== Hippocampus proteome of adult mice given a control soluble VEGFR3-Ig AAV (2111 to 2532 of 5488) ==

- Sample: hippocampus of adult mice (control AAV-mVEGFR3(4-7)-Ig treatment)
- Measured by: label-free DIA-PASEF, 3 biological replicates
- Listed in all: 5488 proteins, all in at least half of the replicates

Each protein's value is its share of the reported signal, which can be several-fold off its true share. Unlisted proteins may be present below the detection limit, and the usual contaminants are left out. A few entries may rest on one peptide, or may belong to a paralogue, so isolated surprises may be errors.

Arrb1: 79 ppm; Poldip2: 79 ppm; Sf3b6: 79 ppm; Tusc3: 79 ppm; Ntrk2: 79 ppm; Sae1: 79 ppm; Psmd12: 79 ppm; Fam171a2: 79 ppm; Rangap1: 79 ppm; Vta1: 79 ppm; Stim1: 78 ppm; Lzic: 78 ppm; Arhgap44: 78 ppm; Prpf8: 78 ppm; Ap3s1: 78 ppm; Ube2f: 78 ppm; Thyn1: 78 ppm; Mt-Cyb: 78 ppm; Eif4g1: 78 ppm; Tpr: 78 ppm; Rpl28: 78 ppm; Wdr44: 78 ppm; Dtna: 78 ppm; Srpk2: 78 ppm.
Cacna1a: 78 ppm; Ilf2: 78 ppm; Kcnq2: 78 ppm; Cept1: 78 ppm; Rgs12: 78 ppm; Abce1: 78 ppm; Nudt16: 78 ppm; Ube2b: 78 ppm; Btbd8: 78 ppm; Cldn11: 78 ppm; Trnt1: 78 ppm; Strip1: 77 ppm; Tbc1d10b: 77 ppm; Dnajb4: 77 ppm; Stum: 77 ppm; Copz1: 77 ppm; Acad8: 77 ppm; Bckdha: 77 ppm; Pde4d: 77 ppm; Kcnd2: 77 ppm; Crtac1: 77 ppm; Ociad1: 77 ppm; Lrpap1: 77 ppm; Magi2: 77 ppm.
Syn3: 77 ppm; Adprh: 77 ppm; Ppm1b: 77 ppm; Rabgef1: 77 ppm; Wdr48: 77 ppm; Sf3a1: 77 ppm; Akr1e2: 77 ppm; Bag6: 77 ppm; Dhrs1: 76 ppm; Mettl26: 76 ppm; Gucy1b1: 76 ppm; Vps45: 76 ppm; Nit1: 76 ppm; Myo1d: 76 ppm; Znrd2: 76 ppm; Nck1: 76 ppm; Txndc5: 76 ppm; Elfn2: 76 ppm; Evl: 76 ppm; Alg2: 76 ppm; Rcan1: 76 ppm; Exoc5: 76 ppm; Timmdc1: 76 ppm; Tjp1: 76 ppm.
Cyld: 76 ppm; Tmed9: 75 ppm; Sez6l2: 75 ppm; Lsm12: 75 ppm; Mogs: 75 ppm; Ptgr2: 75 ppm; Rbmxl1: 75 ppm; Dgkz: 75 ppm; Tiprl: 75 ppm; Pfdn1: 75 ppm; Gys1: 75 ppm; Atad1: 75 ppm; Grin2a: 74 ppm; Timm8b: 74 ppm; Cacna1e: 74 ppm; Snrpc: 74 ppm; Mindy2: 74 ppm; Mat2a: 74 ppm; Me2: 74 ppm; Cmbl: 74 ppm; Stx16: 74 ppm; Rdh11: 74 ppm; Cyb5r3: 74 ppm; Fxr1: 74 ppm.
Rapgef5: 74 ppm; Palmd: 74 ppm; Map7: 74 ppm; Adap2: 74 ppm; Nsmf: 74 ppm; S100a1: 74 ppm; Cacng3: 74 ppm; Diras1: 74 ppm; Prrc2c: 74 ppm; Mstn: 74 ppm; Fnta: 74 ppm; Papss1: 74 ppm; Ggt7: 74 ppm; Cdh11: 74 ppm; Wdr77: 74 ppm; Adrm1: 74 ppm; Washc2: 73 ppm; Smyd5: 73 ppm; Coq8a: 73 ppm; Sphk2: 73 ppm; Igsf11: 73 ppm; Atl1: 73 ppm; Safb: 73 ppm; Paox: 73 ppm.
Rab12: 73 ppm; Ap1g1: 73 ppm; Fam177a1: 73 ppm; Nlgn2: 73 ppm; Pbp2: 73 ppm; Hsd17b11: 73 ppm; Ppp1r11: 73 ppm; Nt5c3a: 72 ppm; Mfn2: 72 ppm; Bag4: 72 ppm; Erh: 72 ppm; Pgam2: 72 ppm; Fbxo22: 72 ppm; Sult4a1: 72 ppm; Gpt: 72 ppm; Sh2b1: 72 ppm; Mien1: 72 ppm; Tm9sf2: 72 ppm; Capn1: 72 ppm; Calcoco1: 72 ppm; Brsk2: 72 ppm; Prps2: 72 ppm; Ephx1: 72 ppm; Cdc5l: 72 ppm.
Ddc: 72 ppm; Scyl2: 72 ppm; Cdk14: 72 ppm; Fermt2: 72 ppm; Arsa: 72 ppm; Macroh2a2: 72 ppm; Kyat1: 72 ppm; Ca4: 71 ppm; Eif3e: 71 ppm; Nploc4: 71 ppm; Cpt2: 71 ppm; Calu: 71 ppm; Ephx2: 71 ppm; Rpl18a: 71 ppm; Fbll1: 71 ppm; Slc4a7: 71 ppm; Actl6b: 71 ppm; Prrc2a: 71 ppm; Acot10/Acot9: 71 ppm; Smpd3: 71 ppm; Rapgef4: 71 ppm; Hdhd3: 71 ppm; Lsm3: 71 ppm; Dhx15: 71 ppm.
Gcsh: 71 ppm; Trim46: 71 ppm; Sf3a3: 71 ppm; Sgsm1: 71 ppm; Gga3: 71 ppm; Ppp2r5a: 71 ppm; Klhl22: 71 ppm; Arhgap21: 70 ppm; Gmpr2: 70 ppm; Eef1e1: 70 ppm; Cars1: 70 ppm; Clcn4: 70 ppm; Tprkb: 70 ppm; Paip1: 70 ppm; Itm2b: 70 ppm; Pitpnm1: 70 ppm; Clstn1: 70 ppm; Col4a1: 70 ppm; Tecr: 70 ppm; Fam114a2: 70 ppm; Rpl38: 70 ppm; Ptpre: 70 ppm; Ctnna1: 70 ppm; Cntnap2: 70 ppm.
Rsu1: 70 ppm; Grm2: 70 ppm; Fdxr: 70 ppm; Abhd11: 70 ppm; Srsf2: 70 ppm; Zc2hc1a: 70 ppm; Specc1: 70 ppm; Vps13a: 70 ppm; Rapgefl1: 69 ppm; Mtnd4: 69 ppm; Acads: 69 ppm; Prpf40a: 69 ppm; Kcna4: 69 ppm; Cbr4: 69 ppm; Slc1a4: 69 ppm; Fntb: 69 ppm; Slc30a1: 69 ppm; Vwa8: 69 ppm; Trappc2l: 69 ppm; Ppat: 69 ppm; Emc1: 69 ppm; Rgs7bp: 69 ppm; Top2b: 69 ppm; Clint1: 69 ppm.
Exoc6b: 69 ppm; Pepd: 69 ppm; Hdac6: 69 ppm; Tomm40: 69 ppm; Tmx3: 69 ppm; Tgm2: 69 ppm; Setd3: 69 ppm; Hsdl1: 69 ppm; Mars1: 69 ppm; Vwa1: 69 ppm; Sec23ip: 68 ppm; Abcf1: 68 ppm; Rabep1: 68 ppm; Adcy1: 68 ppm; Snrpa: 68 ppm; Acadsb: 68 ppm; Penk: 68 ppm; Slc25a23: 68 ppm; Copb2: 68 ppm; Celf4: 68 ppm; Fsd1l: 68 ppm; Mvd: 68 ppm; Ndufaf4: 68 ppm; Cdc42bpb: 68 ppm.
Ube2q1: 68 ppm; Mesd: 68 ppm; Slc25a31: 68 ppm; Agrn: 68 ppm; Rims3: 68 ppm; Ythdf3: 68 ppm; Tmod1: 68 ppm; Trim32: 68 ppm; Ggct: 68 ppm; Vps36: 68 ppm; Tbcel: 68 ppm; Ptprg: 67 ppm; Plcb2/Plcb1: 67 ppm; Stx6: 67 ppm; Uros: 67 ppm; Elavl4: 67 ppm; Ngef: 67 ppm; Impdh2: 67 ppm; Map2k6: 67 ppm; Pcbd1: 67 ppm; Dgke: 67 ppm; Hmgn5: 67 ppm; Dab2ip: 67 ppm; Ndufa1: 67 ppm.
Rtn4ip1: 67 ppm; Arhgap32: 67 ppm; Mrpl53: 67 ppm; Rhot2: 67 ppm; Rap1b: 66 ppm; Q8C3W1 (Uncharacterized protein C1orf198 homolog): 66 ppm; Chchd2: 66 ppm; Ndel1: 66 ppm; Cfdp1: 66 ppm; Xpo7: 66 ppm; Dnm2: 66 ppm; Sar1b: 66 ppm; Rgs17: 66 ppm; Clns1a: 66 ppm; Htt: 66 ppm; Nrbp1: 66 ppm; Npy: 66 ppm; Cc2d1a: 66 ppm; Camsap2: 66 ppm; Nsdhl: 66 ppm; RO60: 66 ppm; Tcea1: 66 ppm; Wdr45b: 66 ppm; Rbm39: 66 ppm.
Pmm2: 66 ppm; Lysmd2: 65 ppm; Grm1: 65 ppm; Rae1: 65 ppm; Lars1: 65 ppm; Tcerg1: 65 ppm; Uba2: 65 ppm; Bckdhb: 65 ppm; Col4a2: 65 ppm; Myl9: 65 ppm; Tsfm: 65 ppm; Msrb2: 65 ppm; Nhsl2: 65 ppm; Mtmr1: 65 ppm; Msra: 65 ppm; Armc10: 65 ppm; Endog: 65 ppm; Denr: 65 ppm; Fkbp5: 65 ppm; Mblac2: 65 ppm; Smpd1: 65 ppm; Rprd1b: 64 ppm; Snrpa1: 64 ppm; Stim2: 64 ppm.
Lamc1: 64 ppm; Ttll12: 64 ppm; Adam10: 64 ppm; Snrpf: 64 ppm; Smurf1: 64 ppm; Adgrb2: 64 ppm; Atpaf1: 64 ppm; Nt5m: 64 ppm; Ajm1: 64 ppm; Aldh18a1: 64 ppm; Mtx1: 64 ppm; Purg: 64 ppm; Sarm1: 64 ppm; Dab2: 64 ppm; Ncoa7: 64 ppm; Ddx19a: 64 ppm; Ckap4: 64 ppm; Dip2b: 64 ppm; Rab11fip2: 64 ppm; Spryd4: 64 ppm; Camsap1: 64 ppm; Adss1: 63 ppm; Fto: 63 ppm; Preb: 63 ppm.
Vps4b: 63 ppm; Ptprn2: 63 ppm; H2ac20/Hist2h2aa1: 63 ppm; Sf3b1: 63 ppm; Gpr37l1: 63 ppm; Atcay: 63 ppm; Ap1s1: 63 ppm; Pik3r4: 63 ppm; Prkra: 63 ppm; Mrps27: 63 ppm; Vat1l: 63 ppm; Bgn: 63 ppm; Cdkl5: 63 ppm; Mrps23: 63 ppm; Hdac1/Hdac2: 63 ppm; Tpm2: 63 ppm; Itgav: 63 ppm; Mta2: 63 ppm; Rab39b: 63 ppm; Hmgcs1: 63 ppm; Slc16a1: 63 ppm; Cavin1: 63 ppm; Mllt11: 63 ppm; Timm10: 63 ppm.
Apool: 63 ppm; Ccdc127: 63 ppm; Asns: 62 ppm; Slc30a9: 62 ppm; Cdc42bpa: 62 ppm; Mapk8ip3: 62 ppm; Sipa1l3: 62 ppm; Tk2: 62 ppm; Srrt: 62 ppm; Prrt3: 62 ppm; Chn1: 62 ppm; Bbln: 62 ppm; Rbx1: 62 ppm; Cit: 62 ppm; Usp47: 62 ppm; Tmem33: 62 ppm; Ilk: 62 ppm; Srsf10: 62 ppm; Ssr4: 62 ppm; Abcf2: 62 ppm; Dbt: 62 ppm; Dmwd: 61 ppm; Rab9a: 61 ppm; Vcam1: 61 ppm.
Por: 61 ppm; Mtor: 61 ppm; Clpb: 61 ppm; Triap1: 61 ppm; Bltp3b: 61 ppm; Nos1: 61 ppm; Acy1: 61 ppm; Pik3c3: 61 ppm; Ide: 61 ppm; Txn2: 61 ppm; Isca1: 61 ppm; Synrg: 61 ppm; Myadm: 61 ppm; Rasa3: 61 ppm; Cul1: 61 ppm; Mpdu1: 61 ppm; Itgb1: 61 ppm; Vps51: 60 ppm; Ptgr3: 60 ppm; H2ac4/H2ac6/H2ac7/…: 60 ppm; Mrrf: 60 ppm; Dgkq: 60 ppm; Anp32e: 60 ppm; Stard5: 60 ppm.
Dyrk1a: 60 ppm; Dars2: 60 ppm; Mcrip1: 60 ppm; Apbb1: 60 ppm; Dglucy: 60 ppm; Ufc1: 60 ppm; Rnf11: 60 ppm; Jph3: 60 ppm; Plxnb1: 60 ppm; Macrod2: 60 ppm; Bola1: 60 ppm; Sephs1: 60 ppm; Ubac1: 60 ppm; Lrrc40: 60 ppm.